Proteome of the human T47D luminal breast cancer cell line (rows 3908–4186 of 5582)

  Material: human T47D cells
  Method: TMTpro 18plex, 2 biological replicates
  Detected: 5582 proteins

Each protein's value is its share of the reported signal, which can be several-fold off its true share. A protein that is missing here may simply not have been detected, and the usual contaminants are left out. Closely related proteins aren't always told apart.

Symbol,Protein id,Amount (ppm)
MARF1,Q9Y4F3,56
CWC15,Q9P013,56
GIT2,Q14161,56
ACP1,P24666,56
TMX4,Q9H1E5,56
TMED1,Q13445,56
INTS2,Q9H0H0,56
KIF22,Q14807,56
AGR3,Q8TD06,56
CSTF2,P33240,56
AP5S1,Q9NUS5,56
RPA3,P35244,55
GALNT3,Q14435,55
CHTOP,Q9Y3Y2,55
FIGNL1,Q6PIW4,55
PDPK1,O15530,55
JMJD6,Q6NYC1,55
SLC39A1,Q9NY26,55
PLXNB1,O43157,55
MAN2C1,Q9NTJ4,55
LPIN1,Q14693,55
EGLN1,Q9GZT9,55
GTSE1,Q9NYZ3,55
RAB3C,Q96E17,55
EEF2K,O00418,55
RTCA,O00442,55
RASAL2,Q9UJF2,55
SLC25A35,Q3KQZ1,55
FBXO7,Q9Y3I1,55
FOXK2,Q01167,55
SLC25A44,Q96H78,55
QSER1,Q2KHR3,55
TRIP10,Q15642,55
ARID1B,Q8NFD5,55
ALKBH6,Q3KRA9,55
ALAS1,P13196,55
PXMP2,Q9NR77,55
BUB1B,O60566,55
PPM1F,P49593,54
FDX1,P10109,54
TWF2,Q6IBS0,54
AREL1,O15033,54
GPR108,Q9NPR9,54
MYADM,Q96S97,54
PRCP,P42785,54
SPAST,Q9UBP0,54
CES2,O00748,54
NDUFA2,O43678,54
CDH2,P19022,54
NDUFB1,O75438,54
RPS29,P62273,54
PKP2,Q99959,54
TIMM23,O14925,54
BSPRY,Q5W0U4,54
ARID1A,O14497,54
RNF113A,O15541,54
CEP97,Q8IW35,54
TAF2,Q6P1X5,54
DYNLL1,P63167,54
AIDA,Q96BJ3,54
RAB24,Q969Q5,54
ISCU,Q9H1K1,54
ABLIM3,O94929,54
NECTIN1,Q15223,54
LMF2,Q9BU23,54
SERPINB8,P50452,54
RAB34,Q9BZG1,54
BIN1,O00499,54
EMG1,Q92979,54
CREBBP,Q92793,54
BUD23,O43709,54
LIMS1,P48059,54
TXNRD3,Q86VQ6,54
DPAGT1,Q9H3H5,54
DNAJC10,Q8IXB1,54
SNRPC,P09234,53
PI4KB,Q9UBF8,53
PPP1R21,Q6ZMI0,53
TGOLN2,O43493,53
TBCB,Q99426,53
DMAC2L,Q99766,53
TEAD4,Q15561,53
SQLE,Q14534,53
MRPL27,Q9P0M9,53
DUS3L,Q96G46,53
MAD2L1,Q13257,53
SLC25A40,Q8TBP6,53
MTMR3,Q13615,53
COPZ1,P61923,53
RIOX1,Q9H6W3,53
BLTP3B,A0JNW5,53
PI4K2B,Q8TCG2,53
SH2D4A,Q9H788,53
WDR59,Q6PJI9,53
BCAR3,O75815,53
CYB5R4,Q7L1T6,53
LYRM2,Q9NU23,53
MOCS2,O96033,53
PIN4,Q9Y237,53
AURKA,O14965,53
ITGB6,P18564,53
ARHGEF28,Q8N1W1,53
LUZP1,Q86V48,53
PDK2,Q15119,53
LSM4,Q9Y4Z0,53
TLK1,Q9UKI8,53
RRP36,Q96EU6,53
PTPN12,Q05209,53
USP20,Q9Y2K6,53
KNSTRN,Q9Y448,53
MARK3,P27448,53
ATG2A,Q2TAZ0,53
ASAP1,Q9ULH1,53
NBEA,Q8NFP9,53
PTGES,O14684,53
DNAJA3,Q96EY1,53
UQCC2,Q9BRT2,52
MIX23,Q4VC31,52
SLC1A4,P43007,52
TBC1D2,Q9BYX2,52
CPEB4,Q17RY0,52
YBX1,P67809,52
FBXO3,Q9UK99,52
DSCC1,Q9BVC3,52
ORC2,Q13416,52
FADD,Q13158,52
LAMA5,O15230,52
NEDD1,Q8NHV4,52
SEPTIN11,Q9NVA2,52
TMCO1,Q9UM00,52
GRPEL2,Q8TAA5,52
NCS1,P62166,52
TPBG,Q13641,52
MMAA,Q8IVH4,52
CSTF2T,Q9H0L4,52
PTPRE,P23469,52
ZBTB33,Q86T24,52
CSNK1G3,Q9Y6M4,52
ITGB2,P05107,52
MACO1,Q8N5G2,52
POMP,Q9Y244,52
DTL,Q9NZJ0,52
TMSB4X,P62328,52
UBIAD1,Q9Y5Z9,52
ADAM10,O14672,52
C5orf22,Q49AR2,52
CIC,Q96RK0,52
METAP1,P53582,52
NDUFC2,O95298,52
STEAP3,Q658P3,52
GMPR2,Q9P2T1,52
MMS22L,Q6ZRQ5,52
SMIM12,Q96EX1,52
TRPC4AP,Q8TEL6,51
H3C15,Q71DI3,51
UTP3,Q9NQZ2,51
ACSS1,Q9NUB1,51
TCF20,Q9UGU0,51
CCNK,O75909,51
TRIM16,O95361,51
SREK1,Q8WXA9,51
CD109,Q6YHK3,51
BRAP,Q7Z569,51
NUDT4,Q9NZJ9,51
FNBP1,Q96RU3,51
LATS1,O95835,51
MRM3,Q9HC36,51
CLTB,P09497,51
ZC3H4,Q9UPT8,51
TJAP1,Q5JTD0,51
EIF2AK4,Q9P2K8,51
ANKRD22,Q5VYY1,51
TBPL1,P62380,51
SLC4A2,P04920,51
PIGO,Q8TEQ8,51
STK17B,O94768,51
GOLM2,Q6P4E1,51
HIF1AN,Q9NWT6,51
ZWILCH,Q9H900,51
GPAA1,O43292,51
PRPF40B,Q6NWY9,51
WDR91,A4D1P6,51
TMEM70,Q9BUB7,51
TAX1BP1,Q86VP1,51
UBAP2,Q5T6F2,51
RIPOR1,Q6ZS17,51
MRPL14,Q6P1L8,51
ZNHIT2,Q9UHR6,51
DAPK3,O43293,51
CDCA5,Q96FF9,51
TTC19,Q6DKK2,51
BICD2,Q8TD16,51
NUDT16,Q96DE0,51
CEMIP2,Q9UHN6,51
POLR3F,Q9H1D9,51
SIX2,Q9NPC8,51
NME6,O75414,50
RAPH1,Q70E73,50
PALS2,Q9NZW5,50
CKB,P12277,50
GOLGA1,Q92805,50
MTRR,Q9UBK8,50
RRAGB,Q5VZM2,50
ATG2B,Q96BY7,50
SNX4,O95219,50
FOXA1,P55317,50
GSTT2B,P0CG30,50
XPR1,Q9UBH6,50
ASCC1,Q8N9N2,50
CYB5B,O43169,50
BOLA1,Q9Y3E2,50
CEP44,Q9C0F1,50
DHRS3,O75911,50
CNPY3,Q9BT09,50
PHF2,O75151,50
EIF2AK1,Q9BQI3,50
FBH1,Q8NFZ0,50
TRAPPC2B,P0DI82,50
LRRC20,Q8TCA0,50
ZNRD2,O60232,50
SMYD3,Q9H7B4,50
UFM1,P61960,50
TRAPPC10,P48553,50
TIMM29,Q9BSF4,50
DENND4A,Q7Z401,50
RFX1,P22670,50
SUDS3,Q9H7L9,50
GNB1L,Q9BYB4,50
CPVL,Q9H3G5,50
ARL8B,Q9NVJ2,50
PAM16,Q9Y3D7,50
METTL1,Q9UBP6,50
YTHDF3,Q7Z739,50
WDR37,Q9Y2I8,50
KMT2A,Q03164,50
FHL2,Q14192,50
SNX19,Q92543,50
EFHD2,Q96C19,50
DGLUCY,Q7Z3D6,49
UPF3B,Q9BZI7,49
ISG15,P05161,49
LSM2,Q9Y333,49
CLPTM1,O96005,49
COQ5,Q5HYK3,49
GALNT10,Q86SR1,49
ARAF,P10398,49
BCL2L13,Q9BXK5,49
C6orf132,Q5T0Z8,49
WARS2,Q9UGM6,49
PLEKHH3,Q7Z736,49
GNB1,P62873,49
PTDSS2,Q9BVG9,49
EHMT2,Q96KQ7,49
ZNF320,A2RRD8,49
RBM41,Q96IZ5,49
CACTIN,Q8WUQ7,49
PTBP2,Q9UKA9,49
PDXP,Q96GD0,49
SLC25A16,P16260,49
WDR62,O43379,49
GNPAT,O15228,49
ZNF609,O15014,49
ZRANB2,O95218,49
RAB4B,P61018,49
RALBP1,Q15311,49
MT-ND1,P03886,49
RBSN,Q9H1K0,49
PRPF18,Q99633,49
BCAP29,Q9UHQ4,49
PARL,Q9H300,49
RNF31,Q96EP0,49
AMBRA1,Q9C0C7,49
EARS2,Q5JPH6,49
ZC3H7B,Q9UGR2,49
POLR2L,P62875,48
P4HTM,Q9NXG6,48
TNRC6B,Q9UPQ9,48
POLR3C,Q9BUI4,48
CIAO3,Q9H6Q4,48